## Daphnia magna ADP-ribosylation factor (APZ42_029558)

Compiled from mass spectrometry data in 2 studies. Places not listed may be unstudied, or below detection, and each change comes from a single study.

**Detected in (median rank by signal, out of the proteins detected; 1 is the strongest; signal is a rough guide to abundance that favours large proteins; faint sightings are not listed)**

• gut: no. 210 of 5000 (1 study)
• whole body: no. 200 of 4400 (1 study)
• whole organism: no. 300 of 2300 (1 study)